# Rattus norvegicus Gfod1 (Glucose-fructose oxidoreductase domain containing 1) [D3ZR63]

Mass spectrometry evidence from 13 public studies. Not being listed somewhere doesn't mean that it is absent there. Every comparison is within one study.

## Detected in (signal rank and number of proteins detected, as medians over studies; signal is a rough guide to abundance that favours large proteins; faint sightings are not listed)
cerebellum molecular layer  rank 1700 of 5100 (1 study)
spinal cord  rank 2000 of 6700 (2 studies, 1700 to 2300)
heart  rank 2200 of 6700 (1 study)
hippocampus  rank 2200 of 5200 (6 studies, 1200 to 2900)
cerebellar white matter  rank 2200 of 4900 (1 study)
frontal cortex  rank 2900 of 4800 (1 study)
left ventricle  rank 3700 of 5400 (1 study)

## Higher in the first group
angiotumoroids of primary rat breast tumor cells co-cultured with adipose-derived microvascular fragments in low-attachment culture vs spheroids of primary rat breast tumor cells grown in low-attachment culture | angiotumoroid (tumor cells plus microvascular fragments) vs tumor cell spheroid | 2.8× (n=4)